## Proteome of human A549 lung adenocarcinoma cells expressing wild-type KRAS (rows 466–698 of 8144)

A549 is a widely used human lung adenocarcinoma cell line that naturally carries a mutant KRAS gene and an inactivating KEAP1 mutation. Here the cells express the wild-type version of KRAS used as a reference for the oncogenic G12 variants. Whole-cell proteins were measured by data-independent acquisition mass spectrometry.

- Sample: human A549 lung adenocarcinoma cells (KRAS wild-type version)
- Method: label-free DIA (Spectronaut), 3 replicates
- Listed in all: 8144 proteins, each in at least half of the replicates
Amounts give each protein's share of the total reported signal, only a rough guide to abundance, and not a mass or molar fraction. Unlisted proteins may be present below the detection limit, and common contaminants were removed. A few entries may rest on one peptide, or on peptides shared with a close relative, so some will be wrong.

rank	gene	protein id	protein	abundance (%)
466	MCM6	Q14566	DNA replication licensing factor MCM6	0.037
467	SNRPD2	P62316	Small nuclear ribonucleoprotein Sm D2	0.037
468	SLC25A4	P12235	ADP/ATP translocase 1	0.037
469	EIF2S1	P05198	Eukaryotic translation initiation factor 2 subunit 1	0.037
470	EIF2S3	P41091	Eukaryotic translation initiation factor 2 subunit 3	0.037
471	CTTN	Q14247	Src substrate cortactin	0.037
472	AP2B1	P63010	AP-2 complex subunit beta	0.036
473	SLC2A1	P11166	Solute carrier family 2, facilitated glucose transporter member 1	0.036
474	UGP2	Q16851	UTP--glucose-1-phosphate uridylyltransferase	0.036
475	GMPS	P49915	GMP synthase [glutamine-hydrolyzing]	0.036
476	PNP	P00491	Purine nucleoside phosphorylase	0.036
477	SNRNP70	P08621	U1 small nuclear ribonucleoprotein 70 kDa	0.036
478	STOM	P27105	Stomatin	0.036
479	LMAN2	Q12907	Vesicular integral-membrane protein VIP36	0.036
480	PRPF8	Q6P2Q9	Pre-mRNA-processing-splicing factor 8	0.036
481	ME1	P48163	NADP-dependent malic enzyme	0.036
482	EIF3F	O00303	Eukaryotic translation initiation factor 3 subunit F	0.036
483	MVP	Q14764	Major vault protein	0.036
484	EPRS1	P07814	Bifunctional glutamate/proline--tRNA ligase	0.036
485	ACTR2	P61160	Actin-related protein 2	0.036
486	SF3B2	Q13435	Splicing factor 3B subunit 2	0.036
487	USP11	P51784	Ubiquitin carboxyl-terminal hydrolase 11	0.036
488	GLUD1	P00367	Glutamate dehydrogenase 1, mitochondrial	0.035
489	SERBP1	Q8NC51	SERPINE1 mRNA-binding protein 1	0.035
490	H3C1	P68431	Histone H3.1	0.035
491	NSUN2	Q08J23	RNA cytosine C(5)-methyltransferase NSUN2	0.035
492	IMMT	Q16891	MICOS complex subunit MIC60	0.035
493	BLMH	Q13867	Bleomycin hydrolase	0.035
494	ECHS1	P30084	Enoyl-CoA hydratase, mitochondrial	0.035
495	YWHAH	Q04917	14-3-3 protein eta	0.035
496	COPZ1	P61923	Coatomer subunit zeta-1	0.035
497	SAR1A	Q9NR31	Small COPII coat GTPase SAR1A	0.035
498	CYC1	P08574	Cytochrome c1, heme protein, mitochondrial	0.034
499	LARS1	Q9P2J5	Leucine--tRNA ligase, cytoplasmic	0.034
500	TUBB2A	Q13885	Tubulin beta-2A chain	0.034
501	ACSL3	O95573	Fatty acid CoA ligase Acsl3	0.034
502	PPP1CC	P36873	Serine/threonine-protein phosphatase PP1-gamma catalytic subunit	0.034
503	SYNCRIP	O60506	Heterogeneous nuclear ribonucleoprotein Q	0.034
504	RAB18	Q9NP72	Ras-related protein Rab-18	0.034
505	IMPDH2	P12268	Inosine-5'-monophosphate dehydrogenase 2	0.034
506	SUB1	P53999	Activated RNA polymerase II transcriptional coactivator p15	0.034
507	CDK1	P06493	Cyclin-dependent kinase 1	0.034
508	PSMB6	P28072	Proteasome subunit beta type-6	0.034
509	HM13	Q8TCT9	Signal peptide peptidase	0.034
510	BCAP31	P51572	B-cell receptor-associated protein 31	0.034
511	RPL29	P47914	Large ribosomal subunit protein eL29	0.034
512	TTC5	Q8N0Z6	Tetratricopeptide repeat protein 5	0.034
513	MARS1	P56192	Methionine--tRNA ligase, cytoplasmic	0.034
514	DAD1	P61803	Dolichyl-diphosphooligosaccharide--protein glycosyltransferase subunit DAD1	0.034
515	EIF4G1	Q04637	Eukaryotic translation initiation factor 4 gamma 1	0.034
516	COPB2	P35606	Coatomer subunit beta'	0.034
517	EIF4H	Q15056	Eukaryotic translation initiation factor 4H	0.034
518	ALDH3A2	P51648	Aldehyde dehydrogenase family 3 member A2	0.033
519	PSMA7	O14818	Proteasome subunit alpha type-7	0.033
520	ARHGAP1	Q07960	Rho GTPase-activating protein 1	0.033
521	DDX21	Q9NR30	Nucleolar RNA helicase 2	0.033
522	CACYBP	Q9HB71	Calcyclin-binding protein	0.033
523	PSME3	P61289	Proteasome activator complex subunit 3	0.033
524	SYPL1	Q16563	Synaptophysin-like protein 1	0.033
525	EPHA2	P29317	Ephrin type-A receptor 2	0.033
526	SPTBN1	Q01082	Spectrin beta chain, non-erythrocytic 1	0.033
527	WARS1	P23381	Tryptophan--tRNA ligase, cytoplasmic	0.033
528	PSMA6	P60900	Proteasome subunit alpha type-6	0.033
529	CTSD	P07339	Cathepsin D	0.033
530	SQOR	Q9Y6N5	Sulfide:quinone oxidoreductase, mitochondrial	0.033
531	PSMB3	P49720	Proteasome subunit beta type-3	0.033
532	GALNT2	Q10471	Polypeptide N-acetylgalactosaminyltransferase 2	0.033
533	SHMT2	P34897	Serine hydroxymethyltransferase, mitochondrial	0.033
534	CSNK2A1	P68400	Casein kinase II subunit alpha	0.032
535	SSR1	P43307	Translocon-associated protein subunit alpha	0.032
536	MYL6B	P14649	Myosin light chain 6B	0.032
537	PRPF4	O43172	U4/U6 small nuclear ribonucleoprotein Prp4	0.032
538	PSMC5	P62195	26S proteasome regulatory subunit 8	0.032
539	MYO1C	O00159	Unconventional myosin-Ic	0.032
540	AHCYL1	O43865	S-adenosylhomocysteine hydrolase-like protein 1	0.032
541	FBL	P22087	rRNA 2'-O-methyltransferase fibrillarin	0.032
542	ARF4	P18085	ADP-ribosylation factor 4	0.032
543	CRYZ	Q08257	Quinone oxidoreductase	0.032
544	MCM7	P33993	DNA replication licensing factor MCM7	0.032
545	YARS1	P54577	Tyrosine--tRNA ligase, cytoplasmic	0.032
546	LGALS1	P09382	Galectin-1	0.032
547	PPA1	Q15181	Inorganic pyrophosphatase	0.032
548	COX7A2	P14406	Cytochrome c oxidase subunit 7A2, mitochondrial	0.032
549	CORO1C	Q9ULV4	Coronin-1C	0.032
550	LTA4H	P09960	Leukotriene A-4 hydrolase	0.032
551	EIF3D	O15371	Eukaryotic translation initiation factor 3 subunit D	0.031
552	TMEM33	P57088	Transmembrane protein 33	0.031
553	ETFA	P13804	Electron transfer flavoprotein subunit alpha, mitochondrial	0.031
554	YBX1	P67809	Y-box-binding protein 1	0.031
555	MSH6	P52701	DNA mismatch repair protein Msh6	0.031
556	SLC25A24	Q6NUK1	Mitochondrial adenyl nucleotide antiporter SLC25A24	0.031
557	KHSRP	Q92945	Far upstream element-binding protein 2	0.031
558	SEPTIN7	Q16181	Septin-7	0.031
559	RECQL	P46063	ATP-dependent DNA helicase Q1	0.031
560	PSMA5	P28066	Proteasome subunit alpha type-5	0.031
561	LARP1	Q6PKG0	La-related protein 1	0.031
562	IDH1	O75874	Isocitrate dehydrogenase [NADP] cytoplasmic	0.031
563	PSMC1	P62191	26S proteasome regulatory subunit 4	0.031
564	GCLM	P48507	Glutamate--cysteine ligase regulatory subunit	0.031
565	PSMD3	O43242	26S proteasome non-ATPase regulatory subunit 3	0.031
566	COPB1	P53618	Coatomer subunit beta	0.03
567	PSMA2	P25787	Proteasome subunit alpha type-2	0.03
568	SPR	P35270	Sepiapterin reductase	0.03
569	NMT1	P30419	Glycylpeptide N-tetradecanoyltransferase 1	0.03
570	CTNND1	O60716	Catenin delta-1	0.03
571	KIF5B	P33176	Kinesin-1 heavy chain	0.03
572	TOMM22	Q9NS69	Mitochondrial import receptor subunit TOM22 homolog	0.03
573	GSDME	O60443	Gasdermin-E	0.03
574	HSP90AA2P	Q14568	Heat shock protein HSP 90-alpha A2	0.03
575	BSG	P35613	Basigin	0.03
576	MYH11	P35749	Myosin-11	0.03
577	RAB2A	P61019	Ras-related protein Rab-2A	0.03
578	PPME1	Q9Y570	Protein phosphatase methylesterase 1	0.03
579	DHX9	Q08211	ATP-dependent RNA helicase A	0.03
580	TMED10	P49755	Transmembrane emp24 domain-containing protein 10	0.03
581	KRAS	P01116	GTPase KRas	0.03
582	DARS1	P14868	Aspartate--tRNA ligase, cytoplasmic	0.029
583	GRIA1	P42261	Glutamate receptor 1	0.029
584	GNB2	P62879	Guanine nucleotide-binding protein G(I)/G(S)/G(T) subunit beta-2	0.029
585	BAX	Q07812	Apoptosis regulator BAX	0.029
586	GCLC	P48506	Glutamate--cysteine ligase catalytic subunit	0.029
587	NASP	P49321	Nuclear autoantigenic sperm protein	0.029
588	HUWE1	Q7Z6Z7	E3 ubiquitin-protein ligase HUWE1	0.029
589	SCARB2	Q14108	Lysosome membrane protein 2	0.029
590	USO1	O60763	General vesicular transport factor p115	0.029
591	PRPF19	Q9UMS4	Pre-mRNA-processing factor 19	0.029
592	PFKL	P17858	ATP-dependent 6-phosphofructokinase, liver type	0.029
593	GLOD4	Q9HC38	Glyoxalase domain-containing protein 4	0.029
594	STT3B	Q8TCJ2	Dolichyl-diphosphooligosaccharide--protein glycosyltransferase subunit STT3B	0.029
595	BLVRB	P30043	Flavin reductase (NADPH)	0.029
596	HLA-A	P04439	HLA class I histocompatibility antigen, A alpha chain	0.029
597	RUVBL1	Q9Y265	RuvB-like 1	0.029
598	CSRP1	P21291	Cysteine and glycine-rich protein 1	0.029
599	PSMB5	P28074	Proteasome subunit beta type-5	0.029
600	EEF1E1	O43324	Eukaryotic translation elongation factor 1 epsilon-1	0.029
601	CARS1	P49589	Cysteine--tRNA ligase, cytoplasmic	0.029
602	HSD17B4	P51659	Peroxisomal multifunctional enzyme type 2	0.029
603	PSPH	P78330	Phosphoserine phosphatase	0.029
604	PSMD12	O00232	26S proteasome non-ATPase regulatory subunit 12	0.029
605	ARCN1	P48444	Coatomer subunit delta	0.028
606	CALU	O43852	Calumenin	0.028
607	PDCD6IP	Q8WUM4	Programmed cell death 6-interacting protein	0.028
608	HAT1	O14929	Histone acetyltransferase type B catalytic subunit	0.028
609	COX6C	P09669	Cytochrome c oxidase subunit 6C	0.028
610	CERS2	Q96G23	Ceramide synthase 2	0.028
611	SF3B1	O75533	Splicing factor 3B subunit 1	0.028
612	ILF2	Q12905	Interleukin enhancer-binding factor 2	0.028
613	ATP1B1	P05026	Sodium/potassium-transporting ATPase subunit beta-1	0.028
614	PDCD6	O75340	Programmed cell death protein 6	0.028
615	GDI1	P31150	Rab GDP dissociation inhibitor alpha	0.028
616	RNPEP	Q9H4A4	Aminopeptidase B	0.028
617	ATP5MK	Q96IX5	ATP synthase F(0) complex subunit k, mitochondrial	0.028
618	IPO4	Q8TEX9	Importin-4	0.028
619	PTPA	Q15257	Serine/threonine-protein phosphatase 2A activator	0.028
620	NUTF2	P61970	Nuclear transport factor 2	0.028
621	WDR77	Q9BQA1	Methylosome protein WDR77	0.028
622	NSF	P46459	Vesicle-fusing ATPase	0.028
623	OTUB1	Q96FW1	Ubiquitin thioesterase OTUB1	0.028
624	UBE2N	P61088	Ubiquitin-conjugating enzyme E2 N	0.028
625	NAXE	Q8NCW5	NAD(P)H-hydrate epimerase	0.027
626	DNM2	P50570	Dynamin-2	0.027
627	NPLOC4	Q8TAT6	Nuclear protein localization protein 4 homolog	0.027
628	SLC25A6	P12236	ADP/ATP translocase 3	0.027
629	SRM	P19623	Spermidine synthase	0.027
630	SRP54	P61011	Signal recognition particle subunit SRP54	0.027
631	DDX50	Q9BQ39	ATP-dependent RNA helicase DDX50	0.027
632	ANXA7	P20073	Annexin A7	0.027
633	CA12	O43570	Carbonic anhydrase 12	0.027
634	PSMC2	P35998	26S proteasome regulatory subunit 7	0.027
635	MCM5	P33992	DNA replication licensing factor MCM5	0.027
636	XRN2	Q9H0D6	5'-3' exoribonuclease 2	0.027
637	GSPT1	P15170	Eukaryotic peptide chain release factor GTP-binding subunit ERF3A	0.027
638	SRP14	P37108	Signal recognition particle 14 kDa protein	0.027
639	ARHGDIA	P52565	Rho GDP-dissociation inhibitor 1	0.027
640	TPM3	P06753	Tropomyosin alpha-3 chain	0.027
641	PSMD6	Q15008	26S proteasome non-ATPase regulatory subunit 6	0.027
642	CAPRIN1	Q14444	Caprin-1	0.027
643	HGD	Q93099	Homogentisate 1,2-dioxygenase	0.027
644	PABPC4	Q13310	Polyadenylate-binding protein 4	0.027
645	PLOD2	O00469	Procollagen-lysine,2-oxoglutarate 5-dioxygenase 2	0.027
646	SERPINB1	P30740	Leukocyte elastase inhibitor	0.027
647	ETFB	P38117	Electron transfer flavoprotein subunit beta	0.026
648	ARF6	P62330	ADP-ribosylation factor 6	0.026
649	SNX2	O60749	Sorting nexin-2	0.026
650	SRSF1	Q07955	Serine/arginine-rich splicing factor 1	0.026
651	STAT1	P42224	Signal transducer and activator of transcription 1-alpha/beta	0.026
652	GPS1	Q13098	COP9 signalosome complex subunit 1	0.026
653	ARPC2	O15144	Actin-related protein 2/3 complex subunit 2	0.026
654	FUS	P35637	RNA-binding protein FUS	0.026
655	NDUFS1	P28331	NADH-ubiquinone oxidoreductase 75 kDa subunit, mitochondrial	0.026
656	RANGAP1	P46060	Ran GTPase-activating protein 1	0.026
657	IDH3A	P50213	Isocitrate dehydrogenase [NAD] subunit alpha, mitochondrial	0.026
658	ANP32E	Q9BTT0	Acidic leucine-rich nuclear phosphoprotein 32 family member E	0.026
659	ARPC3	O15145	Actin-related protein 2/3 complex subunit 3	0.026
660	CDC37	Q16543	Hsp90 co-chaperone Cdc37	0.026
661	GART	P22102	Trifunctional purine biosynthetic protein adenosine-3	0.026
662	FDXR	P22570	NADPH:adrenodoxin oxidoreductase, mitochondrial	0.026
663	SEC31A	O94979	Protein transport protein Sec31A	0.026
664	GNAS	GNAS		0.026
665	UFD1	Q92890	Ubiquitin recognition factor in ER-associated degradation protein 1	0.026
666	PDHA1	P08559	Pyruvate dehydrogenase E1 component subunit alpha, somatic form, mitochondrial	0.026
667	ELAC2	Q9BQ52	Zinc phosphodiesterase ELAC protein 2	0.025
668	ADAM10	O14672	Disintegrin and metalloproteinase domain-containing protein 10	0.025
669	ACTBL2	Q562R1	Beta-actin-like protein 2	0.025
670	UBE2M	P61081	NEDD8-conjugating enzyme Ubc12	0.025
671	ERP29	P30040	Endoplasmic reticulum resident protein 29	0.025
672	PGLS	O95336	6-phosphogluconolactonase	0.025
673	IPO9	Q96P70	Importin-9	0.025
674	HSPH1	Q92598	Heat shock protein 105 kDa	0.025
675	TIMM50	Q3ZCQ8	Mitochondrial import inner membrane translocase subunit TIM50	0.025
676	NUDC	Q9Y266	Nuclear migration protein nudC	0.025
677	UBE2Z	Q9H832	Ubiquitin-conjugating enzyme E2 Z	0.025
678	OLA1	Q9NTK5	Obg-like ATPase 1	0.025
679	HNRNPA3	P51991	Heterogeneous nuclear ribonucleoprotein A3	0.025
680	AIMP2	Q13155	Aminoacyl tRNA synthase complex-interacting multifunctional protein 2	0.025
681	IDH2	P48735	Isocitrate dehydrogenase [NADP], mitochondrial	0.025
682	GLRX3	O76003	Glutaredoxin-3	0.025
683	PEPD	P12955	Xaa-Pro dipeptidase	0.025
684	CAPZA2	P47755	F-actin-capping protein subunit alpha-2	0.025
685	TRMT112	Q9UI30	Multifunctional methyltransferase subunit TRM112-like protein	0.025
686	STT3A	P46977	Dolichyl-diphosphooligosaccharide--protein glycosyltransferase subunit STT3A	0.025
687	NAPA	P54920	Alpha-soluble NSF attachment protein	0.025
688	GNL1	P36915	Guanine nucleotide-binding protein-like 1	0.025
689	NIT2	Q9NQR4	Omega-amidase NIT2	0.025
690	ITGA3	P26006	Integrin alpha-3	0.025
691	NLRP2	Q9NX02	NACHT, LRR and PYD domains-containing protein 2	0.025
692	CYB5R3	P00387	NADH-cytochrome b5 reductase 3	0.025
693	U2AF2	P26368	Splicing factor U2AF 65 kDa subunit	0.025
694	VARS1	P26640	Valine--tRNA ligase	0.024
695	APEH	P13798	Acylamino-acid-releasing enzyme	0.024
696	MSH2	P43246	DNA mismatch repair protein Msh2	0.024
697	UBLCP1	Q8WVY7	Ubiquitin-like domain-containing CTD phosphatase 1	0.024
698	ATP5PB	P24539	ATP synthase peripheral stalk subunit b, mitochondrial	0.024